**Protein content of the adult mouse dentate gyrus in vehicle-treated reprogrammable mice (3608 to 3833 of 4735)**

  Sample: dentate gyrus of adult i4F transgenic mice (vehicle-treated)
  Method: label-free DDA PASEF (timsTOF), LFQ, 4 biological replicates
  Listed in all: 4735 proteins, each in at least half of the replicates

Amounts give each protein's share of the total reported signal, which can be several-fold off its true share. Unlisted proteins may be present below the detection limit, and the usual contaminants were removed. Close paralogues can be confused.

| rank | gene name | amount (ppm) | seen in |
| --- | --- | --- | --- |
| 3608 | Rab30 | 14 | 4/4 |
| 3609 | Oxnad1 | 14 | 3/4 |
| 3610 | Mib2 | 13 | 3/4 |
| 3611 | Supt5h | 13 | 4/4 |
| 3612 | 5730455P16Rik | 13 | 4/4 |
| 3613 | Pcbp4 | 13 | 4/4 |
| 3614 | Fbxo44 | 13 | 4/4 |
| 3615 | Cul4a | 13 | 4/4 |
| 3616 | Golga5 | 13 | 4/4 |
| 3617 | 1700025G04Rik | 13 | 3/4 |
| 3618 | Prkaa2 | 13 | 4/4 |
| 3619 | Mrpl55 | 13 | 4/4 |
| 3620 | Ptar1 | 13 | 3/4 |
| 3621 | Yes1 | 13 | 4/4 |
| 3622 | Sbf2 | 13 | 4/4 |
| 3623 | Cops7b | 13 | 4/4 |
| 3624 | Fbxl17 | 13 | 4/4 |
| 3625 | Gstk1 | 13 | 4/4 |
| 3626 | Gfm2 | 13 | 4/4 |
| 3627 | Me1 | 13 | 4/4 |
| 3628 | Usp13 | 13 | 4/4 |
| 3629 | Znf330 | 13 | 3/4 |
| 3630 | Golm2 | 13 | 3/4 |
| 3631 | Kcna4 | 13 | 4/4 |
| 3632 | Cyp7b1 | 13 | 4/4 |
| 3633 | Anapc1 | 13 | 4/4 |
| 3634 | Rasgrp2 | 13 | 3/4 |
| 3635 | Mtmr1 | 13 | 4/4 |
| 3636 | Smchd1 | 13 | 3/4 |
| 3637 | Npc1 | 13 | 3/4 |
| 3638 | Kcnd1 | 13 | 3/4 |
| 3639 | Stambpl1 | 13 | 4/4 |
| 3640 | Dennd6a | 13 | 4/4 |
| 3641 | S100b | 13 | 3/4 |
| 3642 | Sema6b | 13 | 4/4 |
| 3643 | Aar2 | 13 | 4/4 |
| 3644 | Ncoa1 | 13 | 4/4 |
| 3645 | Hdac4 | 13 | 3/4 |
| 3646 | Pam | 13 | 4/4 |
| 3647 | C9orf72 | 13 | 4/4 |
| 3648 | Prkd1/Prkd3 | 13 | 3/4 |
| 3649 | Hspa14 | 13 | 4/4 |
| 3650 | Cpne8 | 13 | 3/4 |
| 3651 | Icam1 | 13 | 3/4 |
| 3652 | Slc39a7 | 13 | 4/4 |
| 3653 | G3bp1 | 13 | 4/4 |
| 3654 | Cdc5l | 13 | 3/4 |
| 3655 | Cog1 | 13 | 3/4 |
| 3656 | Inpp5f | 13 | 4/4 |
| 3657 | Mkln1 | 13 | 4/4 |
| 3658 | Frmd4a | 13 | 4/4 |
| 3659 | Usp20 | 13 | 3/4 |
| 3660 | Paf1 | 13 | 3/4 |
| 3661 | Inpp5j | 13 | 3/4 |
| 3662 | Gtf3c4 | 13 | 3/4 |
| 3663 | Hhatl | 13 | 4/4 |
| 3664 | Pomgnt2 | 13 | 4/4 |
| 3665 | Ptbp1 | 13 | 3/4 |
| 3666 | Ctif | 13 | 4/4 |
| 3667 | Naa30 | 13 | 4/4 |
| 3668 | Psma7/Psma8 | 13 | 4/4 |
| 3669 | Pon2 | 13 | 3/4 |
| 3670 | Shmt1 | 13 | 4/4 |
| 3671 | Chat | 13 | 4/4 |
| 3672 | Pikfyve | 13 | 4/4 |
| 3673 | Tex264 | 13 | 4/4 |
| 3674 | Capn2 | 13 | 4/4 |
| 3675 | Rcn1 | 13 | 4/4 |
| 3676 | Mybbp1a | 13 | 3/4 |
| 3677 | Elmod1 | 13 | 4/4 |
| 3678 | Arhgef6 | 13 | 4/4 |
| 3679 | Cdk18 | 13 | 4/4 |
| 3680 | Crot | 13 | 4/4 |
| 3681 | Nucb2 | 13 | 3/4 |
| 3682 | Decr1 | 13 | 4/4 |
| 3683 | Plekha6 | 13 | 3/4 |
| 3684 | Dock1 | 13 | 4/4 |
| 3685 | Camsap1 | 13 | 4/4 |
| 3686 | Phf5a | 13 | 3/4 |
| 3687 | Rock1 | 13 | 4/4 |
| 3688 | Ppfia1 | 13 | 4/4 |
| 3689 | Nipsnap3b | 13 | 4/4 |
| 3690 | Gdpgp1 | 13 | 4/4 |
| 3691 | Bzw2 | 12 | 4/4 |
| 3692 | Osbpl2 | 12 | 4/4 |
| 3693 | Gldc | 12 | 4/4 |
| 3694 | Ubqln4 | 12 | 3/4 |
| 3695 | Fhip2a | 12 | 3/4 |
| 3696 | Osbpl7 | 12 | 4/4 |
| 3697 | Smg1 | 12 | 4/4 |
| 3698 | Ggct | 12 | 3/4 |
| 3699 | Zfpl1 | 12 | 4/4 |
| 3700 | Lactb | 12 | 3/4 |
| 3701 | Pip4p2 | 12 | 3/4 |
| 3702 | Eeig1 | 12 | 3/4 |
| 3703 | Rufy1 | 12 | 3/4 |
| 3704 | Kcnip4 | 12 | 4/4 |
| 3705 | Stx18 | 12 | 4/4 |
| 3706 | Eef1akmt1 | 12 | 4/4 |
| 3707 | Rpl10/Rpl10l | 12 | 4/4 |
| 3708 | Med25 | 12 | 4/4 |
| 3709 | Lrsam1 | 12 | 4/4 |
| 3710 | Mtnd4 | 12 | 4/4 |
| 3711 | Ptgs1 | 12 | 3/4 |
| 3712 | Prmt8 | 12 | 3/4 |
| 3713 | Sirt3 | 12 | 3/4 |
| 3714 | Igsf11 | 12 | 3/4 |
| 3715 | Cwc27 | 12 | 3/4 |
| 3716 | Mrps25 | 12 | 3/4 |
| 3717 | Vps50 | 12 | 4/4 |
| 3718 | Brcc3 | 12 | 4/4 |
| 3719 | Tecpr2 | 12 | 4/4 |
| 3720 | Mtus2 | 12 | 4/4 |
| 3721 | Fam107a | 12 | 3/4 |
| 3722 | Cog2 | 12 | 3/4 |
| 3723 | Ankrd13a | 12 | 3/4 |
| 3724 | Cdh12 | 12 | 3/4 |
| 3725 | Mpc1 | 12 | 3/4 |
| 3726 | Rsu1 | 12 | 4/4 |
| 3727 | Kcna6 | 12 | 4/4 |
| 3728 | Nudt16 | 12 | 4/4 |
| 3729 | Elp3 | 12 | 4/4 |
| 3730 | Pick1 | 12 | 3/4 |
| 3731 | Med24 | 12 | 3/4 |
| 3732 | Spart | 12 | 3/4 |
| 3733 | Gramd1a | 12 | 4/4 |
| 3734 | Myrip | 12 | 4/4 |
| 3735 | Babam1 | 12 | 3/4 |
| 3736 | Map3k7 | 12 | 3/4 |
| 3737 | Igdcc4 | 12 | 4/4 |
| 3738 | Necap2 | 12 | 4/4 |
| 3739 | Dguok | 12 | 3/4 |
| 3740 | Rundc3a | 12 | 4/4 |
| 3741 | Rsrc2 | 12 | 4/4 |
| 3742 | Nhlrc2 | 12 | 3/4 |
| 3743 | Garem1 | 12 | 4/4 |
| 3744 | Selenoo | 12 | 4/4 |
| 3745 | Cyb5r1 | 12 | 4/4 |
| 3746 | Arl8b | 12 | 4/4 |
| 3747 | Tapt1 | 12 | 4/4 |
| 3748 | Tfcp2 | 12 | 4/4 |
| 3749 | Abcd2 | 12 | 3/4 |
| 3750 | Nudt18 | 12 | 4/4 |
| 3751 | Clcn2 | 12 | 3/4 |
| 3752 | Nol9 | 12 | 3/4 |
| 3753 | Pdf | 12 | 4/4 |
| 3754 | Ankle2 | 12 | 4/4 |
| 3755 | Ahi1 | 12 | 3/4 |
| 3756 | Iftap | 12 | 4/4 |
| 3757 | Sez6 | 12 | 3/4 |
| 3758 | Slc20a2 | 12 | 3/4 |
| 3759 | Dph2 | 12 | 4/4 |
| 3760 | Vtn | 12 | 4/4 |
| 3761 | Tbc1d5 | 12 | 3/4 |
| 3762 | Nrdc | 12 | 4/4 |
| 3763 | Ppp4r4 | 12 | 3/4 |
| 3764 | Cnot3 | 12 | 3/4 |
| 3765 | Usp32 | 12 | 4/4 |
| 3766 | Aldh3a2 | 12 | 4/4 |
| 3767 | Entpd1 | 12 | 4/4 |
| 3768 | Ppil4 | 12 | 3/4 |
| 3769 | Nr3c1 | 12 | 3/4 |
| 3770 | Tjp2 | 12 | 3/4 |
| 3771 | Cacna1b | 12 | 3/4 |
| 3772 | Nme1 | 11 | 4/4 |
| 3773 | Znf512 | 11 | 3/4 |
| 3774 | Mast1 | 11 | 4/4 |
| 3775 | Osbpl11 | 11 | 2/4 |
| 3776 | Pi4k2a | 11 | 4/4 |
| 3777 | Fndc4 | 11 | 3/4 |
| 3778 | Lrfn5 | 11 | 4/4 |
| 3779 | Gpc4 | 11 | 2/4 |
| 3780 | Pnpla6 | 11 | 4/4 |
| 3781 | Lbr | 11 | 4/4 |
| 3782 | Uvrag | 11 | 3/4 |
| 3783 | Prps1l1 | 11 | 3/4 |
| 3784 | Rgs8 | 11 | 3/4 |
| 3785 | Ntsr2 | 11 | 3/4 |
| 3786 | Gosr2 | 11 | 4/4 |
| 3787 | Ewsr1 | 11 | 3/4 |
| 3788 | Trabd | 11 | 4/4 |
| 3789 | Clstn2 | 11 | 3/4 |
| 3790 | Kcnc3 | 11 | 3/4 |
| 3791 | Mfsd6 | 11 | 4/4 |
| 3792 | Ubr2 | 11 | 4/4 |
| 3793 | Tafa2 | 11 | 3/4 |
| 3794 | Magi3 | 11 | 4/4 |
| 3795 | Dnajc30 | 11 | 3/4 |
| 3796 | Sqstm1 | 11 | 4/4 |
| 3797 | Scrn3 | 11 | 4/4 |
| 3798 | Osbpl10 | 11 | 4/4 |
| 3799 | Lrp4 | 11 | 3/4 |
| 3800 | Grb14 | 11 | 4/4 |
| 3801 | Bod1l | 11 | 4/4 |
| 3802 | Nbas | 11 | 4/4 |
| 3803 | Arhgef10l | 11 | 4/4 |
| 3804 | Rnf112 | 11 | 3/4 |
| 3805 | Tk2 | 11 | 3/4 |
| 3806 | Prps2 | 11 | 4/4 |
| 3807 | Arhgef18 | 11 | 3/4 |
| 3808 | Ephb3 | 11 | 4/4 |
| 3809 | Rnf123 | 11 | 3/4 |
| 3810 | Srsf5 | 11 | 2/4 |
| 3811 | Rps15 | 11 | 4/4 |
| 3812 | Ncoa7 | 11 | 4/4 |
| 3813 | Fhl1 | 11 | 3/4 |
| 3814 | Usp31 | 11 | 4/4 |
| 3815 | Abcf3 | 11 | 3/4 |
| 3816 | Tnpo3 | 11 | 4/4 |
| 3817 | Camta2 | 11 | 3/4 |
| 3818 | Fam81a | 11 | 4/4 |
| 3819 | Sbno1 | 11 | 4/4 |
| 3820 | Sec61b | 11 | 3/4 |
| 3821 | Pip5k1b | 11 | 4/4 |
| 3822 | Jam2 | 11 | 3/4 |
| 3823 | Abcg2 | 11 | 4/4 |
| 3824 | Katnb1 | 11 | 4/4 |
| 3825 | Slc7a3 | 11 | 3/4 |
| 3826 | Man2a2 | 11 | 3/4 |
| 3827 | Hap1 | 11 | 3/4 |
| 3828 | Kmt2d | 11 | 3/4 |
| 3829 | Ablim3 | 11 | 4/4 |
| 3830 | Wdr44 | 11 | 4/4 |
| 3831 | Slc12a6 | 11 | 3/4 |
| 3832 | Prkag2 | 11 | 3/4 |
| 3833 | Pisd | 11 | 4/4 |